Mus musculus Mgp – Matrix Gla protein [P19788]

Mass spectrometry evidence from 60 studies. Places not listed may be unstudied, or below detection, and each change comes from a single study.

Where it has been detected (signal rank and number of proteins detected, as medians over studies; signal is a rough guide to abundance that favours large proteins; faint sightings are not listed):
forepaw; #190 of 1800 (1 study)
thoracic aorta; #470 of 7900 (1 study)
periodontal ligament; #120 of 500 (1 study)
trachea; #340 of 1300 (1 study)
cerebrospinal fluid; #610 of 2100 (4 studies, 250 to 1200)
aortic arch; #640 of 1900 (2 studies, 550 to 720)
embryonic fibroblasts; #1200 of 6400 (8 studies, middle half 970 to 1500)
bronchoalveolar lavage fluid; #510 of 1100 (1 study)
aortic root; #810 of 2400 (1 study)
tenocytes; #1300 of 6200 (1 study)
tendon; #1100 of 3600 (1 study)
aorta; #1200 of 3600 (5 studies, 340 to 1800)
blood plasma; #1100 of 2400 (1 study)
pulmonary artery smooth muscle cells; #1400 of 2200 (1 study)
late 2-cell embryo; #2100 of 5200 (2 studies, 1300 to 2900)
MII oocytes; #2400 of 5200 (2 studies, 2300 to 2500)
skeletal muscle; #2100 of 3700 (1 study)
cardiac outflow tract; #2800 of 6200 (1 study)
late 1-cell embryo; #2600 of 5200 (2 studies, 2100 to 3200)
lung; #3700 of 8800 (4 studies, 1200 to 5300)
pericytes; #3000 of 5000 (1 study)
soleus muscle; #2800 of 4200 (1 study)
heart; #3000 of 4700 (3 studies, 1500 to 3100)
lung fibroblasts; #3900 of 7100 (1 study)
stomach; #4500 of 8000 (2 studies, 3700 to 5300)
cultured microglia; #4400 of 7000 (1 study)
CD8+ T cells; #4700 of 7700 (1 study)
kidney; #4400 of 6600 (1 study)
pancreatic islets; #5100 of 8500 (2 studies, 4300 to 5900)
fibroblasts; #5500 of 7900 (1 study)

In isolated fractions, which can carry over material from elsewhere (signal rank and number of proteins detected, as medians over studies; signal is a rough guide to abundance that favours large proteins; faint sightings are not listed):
mouse embryonic fibroblasts, extracellular vesicles; #35 of 380 (1 study)
brain endothelial cells, extracellular vesicles; #190 of 4900 (1 study)
C2C12 myotubes, culture medium; #220 of 1200 (1 study)
astrocytes, culture medium; #480 of 3400 (1 study)

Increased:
high-fat diet vs normal chow diet, in aorta arch of adult male Ldlr-/- mice: 3.6× (n=5)
angiotensin II infusion vs saline, in aorta segments of adult male Apoe-/- mice: 1.6× (n=48)
high-fat diet vs regular chow diet, 3 months, in aorta of Ldlr-deficient mice: 3.7× (n=4)
high-fat diet vs regular chow diet, 6 months, in aorta of Ldlr-deficient mice: 13× (n=4)
LmnaG609G/G609G progeria (Mmp13+/+) vs wild type, in aortic arch of 10-week-old mice (formalin-fixed, paraffin-embedded): 1.9× (n=5)
A30P alpha-synuclein transgenic vs wild type, at 18 months of age, in cerebrospinal fluid of mice: 1.6× (n=6)
CYLD-deficient vs wild-type, day 3 of reprogramming, in mouse embryonic fibroblasts and early iPSC colonies during reprogramming with Yamanaka factors: 1.8× (n=3)
microgravity vs artificial 1 g, both during spaceflight, in femoral diaphysis of C57BL/6J mice flown on the International Space Station: 5.8× (n=5)
bleomycin (21 days) vs PBS, in wild type, in lung of adult C57BL/6J mice: 1.5× (n=3)
32 °C vs 37 °C, both in 350 mOsm/l medium, in quiescent primary lung fibroblasts from mice, grown to confluence in culture: 1.6× (n=2)
beta-cell Vps41 knockout vs floxed control, in pancreatic islets of female mice: quantified only in Knockout (n=3)
Pkp2 conditional knockout vs control, in right ventricle of mice: 1.4× (n=5)
chronic hypoxia vs standard chow diet (normoxia), in right ventricle of adult mice: 2.2× (n=4)
old (20 months) vs young (3 months), in ventricular septum of male C57BL/6J mice: 1.6× (n=5)

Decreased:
trametinib plus nintedanib (3 days) vs untreated, in secreted proteins in concentrated culture supernatant of mouse 9091 pancreatic cancer cells: 1.6× (n=3)
trametinib plus nintedanib (7 days) vs untreated, in secreted proteins in concentrated culture supernatant of mouse 9091 pancreatic cancer cells: 1.8× (n=3)
T-cadherin siRNA vs control siRNA, in C2C12 mouse myotubes: 1.5× (n=4)
AICAR (0.5 mM, 6 h) vs untreated, in conditioned serum-free medium of differentiated C2C12 myotubes: 1.9× (n=5)
sorafenib vs DMSO, in C2C12 mouse myotubes: 2.1× (n=3)
day 3 vs day 0 of reprogramming, CYLD-deficient, in mouse embryonic fibroblasts and early iPSC colonies during reprogramming with Yamanaka factors: 1.6× (n=3)
450 mOsm/l medium vs 350 mOsm/l control, both at 37 °C, in quiescent primary lung fibroblasts from mice, grown to confluence in culture: 2.8× (n=2)

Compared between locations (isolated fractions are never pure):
tendon vs central muscle, in soleus muscle of mice, dissected into parts: quantified only in tendon (n=4)
tendon vs muscle-tendon junction, in soleus muscle of mice, dissected into parts: quantified only in tendon (n=4)